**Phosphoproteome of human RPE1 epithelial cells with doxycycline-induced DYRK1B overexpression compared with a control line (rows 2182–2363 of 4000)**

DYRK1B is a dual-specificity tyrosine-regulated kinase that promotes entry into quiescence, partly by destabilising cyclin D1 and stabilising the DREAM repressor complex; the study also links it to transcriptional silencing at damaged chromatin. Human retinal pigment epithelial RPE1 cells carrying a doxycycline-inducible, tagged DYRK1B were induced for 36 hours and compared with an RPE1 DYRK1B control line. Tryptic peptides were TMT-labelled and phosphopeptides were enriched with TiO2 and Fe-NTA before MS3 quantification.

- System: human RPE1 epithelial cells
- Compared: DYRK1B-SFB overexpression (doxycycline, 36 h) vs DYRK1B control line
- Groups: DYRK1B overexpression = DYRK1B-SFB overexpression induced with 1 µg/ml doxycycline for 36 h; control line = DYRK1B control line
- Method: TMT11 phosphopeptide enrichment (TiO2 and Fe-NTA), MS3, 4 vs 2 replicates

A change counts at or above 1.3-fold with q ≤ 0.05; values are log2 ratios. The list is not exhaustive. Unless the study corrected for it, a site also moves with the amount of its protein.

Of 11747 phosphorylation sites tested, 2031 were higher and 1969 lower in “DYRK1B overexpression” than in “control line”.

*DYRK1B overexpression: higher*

| gene | site | accession | description | log2 fold change | consistent replicates |
| --- | --- | --- | --- | --- | --- |
| IRS2 | S1100 | Q9Y4H2 | Insulin receptor substrate 2 | +0.7 | 4/4 |
| YTHDF2 | S394 | Q9Y5A9 | YTH domain-containing family protein 2 | +0.7 | 4/4 |
| APBB2 | T125 | Q92870 | Amyloid beta precursor protein binding family B member 2 | +0.7 | 4/4 |
| DTNA | S641 | Q9Y4J8 | Dystrobrevin alpha | +0.7 | 4/4 |
| SVIL | T1227 | O95425 | Supervillin | +0.7 | 4/4 |
| FUBP3 | S569 | Q96I24 | Far upstream element-binding protein 3 | +0.7 | 4/4 |
| NAV2 | S311 | Q8IVL1 | Neuron navigator 2 | +0.7 | 4/4 |
| ARHGAP31 | S1178 | Q2M1Z3 | Rho GTPase-activating protein 31 | +0.7 | 4/4 |
| POLDIP3 | S368 | Q9BY77 | Polymerase delta-interacting protein 3 | +0.7 | 4/4 |
| ZNF609 | S576 | O15014 | Zinc finger protein 609 | +0.7 | 4/4 |
| KMT2A | S1858 | Q03164 | Histone-lysine N-methyltransferase 2A | +0.7 | 4/4 |
| CDR2L | S304 and/or S308 | Q86X02 | Cerebellar degeneration-related protein 2-like | +0.7 | 4/4 |
| ZNF638 | T788 and/or S789 and/or T790 | Q14966 | Zinc finger protein 638 | +0.7 | 4/4 |
| PEAK1 | S587 | Q9H792 | Inactive tyrosine-protein kinase PEAK1 | +0.7 | 4/4 |
| AHCTF1 | S2222 | Q8WYP5 | Protein ELYS | +0.7 | 4/4 |
| ZMYM3 | T817 | Q14202 | Zinc finger MYM-type protein 3 | +0.7 | 4/4 |
| USP8 | S718 | P40818 | Ubiquitin carboxyl-terminal hydrolase 8 | +0.7 | 4/4 |
| SLC26A2 | S36 | P50443 | Sulfate transporter | +0.7 | 4/4 |
| POLR1G | S172 | O15446 | DNA-directed RNA polymerase I subunit RPA34 | +0.7 | 4/4 |
| APBB2 | T34 | Q92870 | Amyloid beta precursor protein binding family B member 2 | +0.7 | 4/4 |
| MADD | S1059 | Q8WXG6 | MAP kinase-activating death domain protein | +0.7 | 4/4 |
| BRD7 | S279 | Q9NPI1 | Bromodomain-containing protein 7 | +0.7 | 4/4 |
| VEZT | S721 | Q9HBM0 | Vezatin | +0.7 | 4/4 |
| DKC1 | S485 | O60832 | H/ACA ribonucleoprotein complex subunit DKC1 | +0.7 | 4/4 |
| IRS2 | S608 | Q9Y4H2 | Insulin receptor substrate 2 | +0.7 | 4/4 |
| TRAPPC9 | S566 | Q96Q05 | Trafficking protein particle complex subunit 9 | +0.7 | 4/4 |
| MYLK | S305 | Q15746 | Myosin light chain kinase, smooth muscle | +0.7 | 4/4 |
| RSF1 | S604 | Q96T23 | Remodeling and spacing factor 1 | +0.7 | 4/4 |
| DCP1A | S525 | Q9NPI6 | mRNA-decapping enzyme 1A | +0.7 | 4/4 |
| LMNA | S390 | P02545 | Prelamin-A/C | +0.7 | 4/4 |
| MAP1B | S1378 | P46821 | Microtubule-associated protein 1B | +0.7 | 4/4 |
| SLAIN2 | S349 and/or S357 | Q9P270 | SLAIN motif-containing protein 2 | +0.7 | 4/4 |
| KMT2D | T1843 | O14686 | Histone-lysine N-methyltransferase 2D | +0.7 | 4/4 |
| BLTP3A | S1103 | Q6BDS2 | Bridge-like lipid transfer protein family member 3A | +0.7 | 4/4 |
| PALM2AKAP2 | S951 | Q9Y2D5 | PALM2-AKAP2 fusion protein | +0.7 | 4/4 |
| SYNE1 | T8360 | Q8NF91 | Nesprin-1 | +0.7 | 4/4 |
| SYNE1 | S5943 | Q8NF91 | Nesprin-1 | +0.7 | 4/4 |
| KLC4 | S519 | Q9NSK0 | Kinesin light chain 4 | +0.7 | 4/4 |
| GTF2F1 | T445 | P35269 | General transcription factor IIF subunit 1 | +0.7 | 4/4 |
| SOS1 | S1134 | Q07889 | Son of sevenless homolog 1 | +0.7 | 4/4 |
| INPP5F | S783 | Q9Y2H2 | Phosphatidylinositide phosphatase SAC2 | +0.7 | 4/4 |
| DAB2 | S723 | P98082 | Disabled homolog 2 | +0.7 | 4/4 |
| KHDRBS1 | S20 | Q07666 | KH domain-containing, RNA-binding, signal transduction-associated protein 1 | +0.7 | 4/4 |
| DAB2IP | T935 | Q5VWQ8 | Disabled homolog 2-interacting protein | +0.7 | 4/4 |
| HYCC2 | S430 | Q8IXS8 | Hyccin 2 | +0.7 | 4/4 |
| BAD | S134 | Q92934 | Bcl2-associated agonist of cell death | +0.7 | 4/4 |
| TRIOBP | S1983 | Q9H2D6 | TRIO and F-actin-binding protein | +0.7 | 4/4 |
| RBM33 | S741 | Q96EV2 | RNA-binding protein 33 | +0.7 | 4/4 |
| ARHGEF12 | S41 | Q9NZN5 | Rho guanine nucleotide exchange factor 12 | +0.7 | 4/4 |
| STX7 | S129 | O15400 | Syntaxin-7 | +0.7 | 4/4 |
| AKAP11 | S1619 | Q9UKA4 | A-kinase anchor protein 11 | +0.7 | 4/4 |
| CLDN11 | S198 | O75508 | Claudin-11 | +0.7 | 4/4 |
| PABIR2 | T121 | Q7Z309 | PABIR family member 2 | +0.7 | 4/4 |
| MICAL3 | S1310 | Q7RTP6 | [F-actin]-monooxygenase MICAL3 | +0.7 | 4/4 |
| KIAA1671 | S128 | Q9BY89 | Uncharacterized protein KIAA1671 | +0.7 | 4/4 |
| ARHGAP31 | S1036 | Q2M1Z3 | Rho GTPase-activating protein 31 | +0.7 | 4/4 |
| PDE1C | S468 | Q14123 | Dual specificity calcium/calmodulin-dependent 3',5'-cyclic nucleotide phosphodiesterase 1C | +0.7 | 4/4 |
| XRN1 | S1688 | Q8IZH2 | 5'-3' exoribonuclease 1 | +0.6 | 4/4 |
| COMMD9 | S138 | Q9P000 | COMM domain-containing protein 9 | +0.6 | 4/4 |
| FBXO4 | S12 | Q9UKT5 | F-box only protein 4 | +0.6 | 4/4 |
| RETREG3 | T310 | Q86VR2 | Reticulophagy regulator 3 | +0.6 | 4/4 |
| SLAIN2 | S353 | Q9P270 | SLAIN motif-containing protein 2 | +0.6 | 4/4 |
| SUN1 | S410 | O94901 | SUN domain-containing protein 1 | +0.6 | 4/4 |
| LMNB1 | S375 | P20700 | Lamin-B1 | +0.6 | 4/4 |
| GPAM | S695 | Q9HCL2 | Glycerol-3-phosphate acyltransferase 1, mitochondrial | +0.6 | 4/4 |
| HYAL2 | S359 | Q12891 | Hyaluronidase-2 | +0.6 | 4/4 |
| TPR | S2155 | P12270 | Nucleoprotein TPR | +0.6 | 4/4 |
| PSMD11 | S23 | O00231 | 26S proteasome non-ATPase regulatory subunit 11 | +0.6 | 4/4 |
| THOC1 | T4 | Q96FV9 | THO complex subunit 1 | +0.6 | 4/4 |
| SEC61B | S49 | P60468 | Protein transport protein Sec61 subunit beta | +0.6 | 4/4 |
| GIT2 | T587 | Q14161 | ARF GTPase-activating protein GIT2 | +0.6 | 4/4 |
| DIDO1 | S811 | Q9BTC0 | Death-inducer obliterator 1 | +0.6 | 4/4 |
| SF3B1 | S242 | O75533 | Splicing factor 3B subunit 1 | +0.6 | 4/4 |
| WNK1 | S2372 | Q9H4A3 | Serine/threonine-protein kinase WNK1 | +0.6 | 4/4 |
| KCTD3 | T662 | Q9Y597 | BTB/POZ domain-containing protein KCTD3 | +0.6 | 4/4 |
| MAST4 | S2520 | O15021 | Microtubule-associated serine/threonine-protein kinase 4 | +0.6 | 4/4 |
| MYH9 | S1915 | P35579 | Myosin-9 | +0.6 | 4/4 |
| KLHL9 | S603 | Q9P2J3 | Kelch-like protein 9 | +0.6 | 4/4 |
| PITPNM3 | S907 | Q9BZ71 | Membrane-associated phosphatidylinositol transfer protein 3 | +0.6 | 4/4 |
| VIM | S25 | P08670 | Vimentin | +0.6 | 4/4 |
| CBARP | S399 | Q8N350 | Voltage-dependent calcium channel beta subunit-associated regulatory protein | +0.6 | 4/4 |
| TNS1 | S1485 | Q9HBL0 | Tensin-1 | +0.6 | 4/4 |
| KATNB1 | S360 | Q9BVA0 | Katanin p80 WD40 repeat-containing subunit B1 | +0.6 | 4/4 |
| DNAJC8 | S215 | O75937 | DnaJ homolog subfamily C member 8 | +0.6 | 4/4 |
| FSD1 | S486 | Q9BTV5 | Fibronectin type III and SPRY domain-containing protein 1 | +0.6 | 4/4 |
| SPEN | S2493 | Q96T58 | Msx2-interacting protein | +0.6 | 4/4 |
| LMO7 | S1493 | Q8WWI1 | LIM domain only protein 7 | +0.6 | 4/4 |
| RHBDF2 | S90 | Q6PJF5 | Inactive rhomboid protein 2 | +0.6 | 4/4 |
| DMD | S3623 | P11532 | Dystrophin | +0.6 | 4/4 |
| HSPA4 | S76 | P34932 | Heat shock 70 kDa protein 4 | +0.6 | 4/4 |
| CCAR2 | T484 | Q8N163 | Cell cycle and apoptosis regulator protein 2 | +0.6 | 4/4 |

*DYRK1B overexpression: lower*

| symbol | residue | accession | protein name | log2 fold change | consistent replicates |
| --- | --- | --- | --- | --- | --- |
| MICALL1 | S295 | Q8N3F8 | MICAL-like protein 1 | -0.6 | 4/4 |
| NAV3 | S1189 | Q8IVL0 | Neuron navigator 3 | -0.6 | 4/4 |
| ZFC3H1 | T766 | O60293 | Zinc finger C3H1 domain-containing protein | -0.6 | 4/4 |
| DMAP1 | T445 | Q9NPF5 | DNA methyltransferase 1-associated protein 1 | -0.6 | 4/4 |
| MAP7D1 | S548 | Q3KQU3 | MAP7 domain-containing protein 1 | -0.6 | 4/4 |
| PCM1 | S537 | Q15154 | Pericentriolar material 1 protein | -0.6 | 4/4 |
| APEH | S185 | P13798 | Acylamino-acid-releasing enzyme | -0.6 | 4/4 |
| WDR47 | S297 | O94967 | WD repeat-containing protein 47 | -0.6 | 4/4 |
| XPC | S94 | Q01831 | DNA repair protein complementing XP-C cells | -0.6 | 4/4 |
| EEF1D | S133 | P29692 | Elongation factor 1-delta | -0.6 | 4/4 |
| DHX38 | S1194 | Q92620 | Pre-mRNA-splicing factor ATP-dependent RNA helicase PRP16 | -0.6 | 4/4 |
| SMARCA1 | S119 | P28370 | SWI/SNF-related matrix-associated actin-dependent regulator of chromatin subfamily A member 1 | -0.6 | 4/4 |
| MAST2 | S1240 | Q6P0Q8 | Microtubule-associated serine/threonine-protein kinase 2 | -0.6 | 4/4 |
| PHRF1 | S867 | Q9P1Y6 | PHD and RING finger domain-containing protein 1 | -0.6 | 4/4 |
| ZC3HC1 | S321 | Q86WB0 | Zinc finger C3HC-type protein 1 | -0.6 | 4/4 |
| MTDH | S568 | Q86UE4 | Protein LYRIC | -0.6 | 4/4 |
| AHNAK2 | S4477 | Q8IVF2 | Protein AHNAK2 | -0.6 | 4/4 |
| MYO18A | S145 | Q92614 | Unconventional myosin-XVIIIa | -0.6 | 4/4 |
| WDR26 | S121 | Q9H7D7 | WD repeat-containing protein 26 | -0.6 | 4/4 |
| BCL9L | S90 | Q86UU0 | B-cell CLL/lymphoma 9-like protein | -0.6 | 4/4 |
| SYNM | S653 | O15061 | Synemin | -0.6 | 4/4 |
| DYRK3 | Y369 | O43781 | Dual specificity tyrosine-phosphorylation-regulated kinase 3 | -0.6 | 4/4 |
| LIMCH1 | S523 | Q9UPQ0 | LIM and calponin homology domains-containing protein 1 | -0.6 | 4/4 |
| MLF2 | S238 | Q15773 | Myeloid leukemia factor 2 | -0.6 | 4/4 |
| KMT2B | S2086 | Q9UMN6 | Histone-lysine N-methyltransferase 2B | -0.6 | 4/4 |
| MKI67 | S1376 | P46013 | Proliferation marker protein Ki-67 | -0.6 | 4/4 |
| INCENP | S197 | Q9NQS7 | Inner centromere protein | -0.6 | 4/4 |
| STIP1 | S481 | P31948 | Stress-induced-phosphoprotein 1 | -0.6 | 4/4 |
| SRSF8 | T25 | Q9BRL6 | Serine/arginine-rich splicing factor 8 | -0.6 | 4/4 |
| FAM118A | S349 | Q9NWS6 | Protein FAM118A | -0.6 | 4/4 |
| PRRC2C | S2105 | Q9Y520 | Protein PRRC2C | -0.6 | 4/4 |
| ARFIP1 | S5 | P53367 | Arfaptin-1 | -0.6 | 4/4 |
| LARP7 | S258 | Q4G0J3 | La-related protein 7 | -0.6 | 4/4 |
| YBX3 | S203 | P16989 | Y-box-binding protein 3 | -0.6 | 4/4 |
| STT3B | S499 | Q8TCJ2 | Dolichyl-diphosphooligosaccharide--protein glycosyltransferase subunit STT3B | -0.6 | 4/4 |
| MLLT1 | S315 | Q03111 | Protein ENL | -0.6 | 4/4 |
| CEP128 | S1008 | Q6ZU80 | Centrosomal protein of 128 kDa | -0.6 | 4/4 |
| CLN3 | S14 | Q13286 | Battenin | -0.6 | 4/4 |
| EHBP1 | S787 | Q8NDI1 | EH domain-binding protein 1 | -0.6 | 4/4 |
| GBF1 | S1785 | Q92538 | Golgi-specific brefeldin A-resistance guanine nucleotide exchange factor 1 | -0.6 | 4/4 |
| SHB | S388 | Q15464 | SH2 domain-containing adapter protein B | -0.6 | 4/4 |
| HP1BP3 | T51 | Q5SSJ5 | Heterochromatin protein 1-binding protein 3 | -0.6 | 4/4 |
| FILIP1L | T994 | Q4L180 | Filamin A-interacting protein 1-like | -0.6 | 4/4 |
| FNDC3A | S202 | Q9Y2H6 | Fibronectin type-III domain-containing protein 3A | -0.6 | 4/4 |
| HDAC7 | S464 | Q8WUI4 | Histone deacetylase 7 | -0.6 | 4/4 |
| UFD1 | S247 | Q92890 | Ubiquitin recognition factor in ER-associated degradation protein 1 | -0.6 | 4/4 |
| EVA1B | T72 | Q9NVM1 | Protein eva-1 homolog B | -0.6 | 4/4 |
| JPT1 | S88 | Q9UK76 | Jupiter microtubule associated homolog 1 | -0.6 | 4/4 |
| SPEN | S1261 | Q96T58 | Msx2-interacting protein | -0.6 | 4/4 |
| CCAR2 | S675 | Q8N163 | Cell cycle and apoptosis regulator protein 2 | -0.6 | 4/4 |
| VIM | Y53 | P08670 | Vimentin | -0.6 | 4/4 |
| BOD1L1 | S1077 | Q8NFC6 | Biorientation of chromosomes in cell division protein 1-like 1 | -0.6 | 4/4 |
| ZBTB21 | S714 | Q9ULJ3 | Zinc finger and BTB domain-containing protein 21 | -0.6 | 4/4 |
| CBLB | S484 | Q13191 | E3 ubiquitin-protein ligase CBL-B | -0.6 | 4/4 |
| CBLB | S476 | Q13191 | E3 ubiquitin-protein ligase CBL-B | -0.6 | 4/4 |
| KLC4 | S460 | Q9NSK0 | Kinesin light chain 4 | -0.6 | 4/4 |
| BAG6 | S1117 | P46379 | Large proline-rich protein BAG6 | -0.6 | 4/4 |
| USP10 | S718 | Q14694 | Ubiquitin carboxyl-terminal hydrolase 10 | -0.6 | 4/4 |
| UCKL1 | S539 | Q9NWZ5 | Uridine-cytidine kinase-like 1 | -0.6 | 4/4 |
| PPP4R2 | S226 | Q9NY27 | Serine/threonine-protein phosphatase 4 regulatory subunit 2 | -0.6 | 4/4 |
| AHNAK | S559 | Q09666 | Neuroblast differentiation-associated protein AHNAK | -0.6 | 4/4 |
| RBM25 | S677 | P49756 | RNA-binding protein 25 | -0.6 | 4/4 |
| CFL1 | T25 | P23528 | Cofilin-1 | -0.6 | 4/4 |
| NELFE | S181 | P18615 | Negative elongation factor E | -0.6 | 4/4 |
| TNIP1 | T406 | Q15025 | TNFAIP3-interacting protein 1 | -0.6 | 4/4 |
| DCP1B | S275 | Q8IZD4 | mRNA-decapping enzyme 1B | -0.6 | 4/4 |
| ZC3HC1 | S344 | Q86WB0 | Zinc finger C3HC-type protein 1 | -0.6 | 4/4 |
| CCDC120 | S360 | Q96HB5 | Coiled-coil domain-containing protein 120 | -0.6 | 4/4 |
| CEBPZ | S629 | Q03701 | CCAAT/enhancer-binding protein zeta | -0.6 | 4/4 |
| TCF20 | S1335 | Q9UGU0 | Transcription factor 20 | -0.6 | 4/4 |
| CD2BP2 | S195 | O95400 | CD2 antigen cytoplasmic tail-binding protein 2 | -0.6 | 4/4 |
| RPA1 | S135 | P27694 | Replication protein A 70 kDa DNA-binding subunit | -0.6 | 4/4 |
| EZH2 | T367 | Q15910 | Histone-lysine N-methyltransferase EZH2 | -0.6 | 4/4 |
| MINK1 | S930 | Q8N4C8 | Misshapen-like kinase 1 | -0.6 | 4/4 |
| ANKRD17 | S2041 | O75179 | Ankyrin repeat domain-containing protein 17 | -0.6 | 4/4 |
| CDC23 | T596 | Q9UJX2 | Cell division cycle protein 23 homolog | -0.6 | 4/4 |
| ZFC3H1 | S949 and/or S953 | O60293 | Zinc finger C3H1 domain-containing protein | -0.6 | 4/4 |
| ABLIM3 | T276 | O94929 | Actin-binding LIM protein 3 | -0.6 | 4/4 |
| ABLIM3 | S280 | O94929 | Actin-binding LIM protein 3 | -0.6 | 4/4 |
| VASP | S239 | P50552 | Vasodilator-stimulated phosphoprotein | -0.6 | 4/4 |
| APBB2 | S330 | Q92870 | Amyloid beta precursor protein binding family B member 2 | -0.6 | 4/4 |
| GTF3C1 | S1868 | Q12789 | General transcription factor 3C polypeptide 1 | -0.6 | 4/4 |
| TMPO | S184 | P42167 | Lamina-associated polypeptide 2, isoforms beta/gamma | -0.6 | 4/4 |
| DNMT3B | S100 | Q9UBC3 | DNA (cytosine-5)-methyltransferase 3B | -0.6 | 4/4 |
| RABGEF1 | S390 | Q9UJ41 | Rab5 GDP/GTP exchange factor | -0.6 | 4/4 |
| UTP18 | S206 | Q9Y5J1 | U3 small nucleolar RNA-associated protein 18 homolog | -0.6 | 4/4 |
| RSRC1 | S6 | Q96IZ7 | Serine/Arginine-related protein 53 | -0.6 | 4/4 |
| EXOSC9 | S306 | Q06265 | Exosome complex component RRP45 | -0.6 | 4/4 |
| CLASRP | S294 | Q8N2M8 | CLK4-associating serine/arginine rich protein | -0.6 | 4/4 |
| USP34 | S3406 | Q70CQ2 | Ubiquitin carboxyl-terminal hydrolase 34 | -0.6 | 4/4 |
| MCM3 | T722 | P25205 | DNA replication licensing factor MCM3 | -0.6 | 4/4 |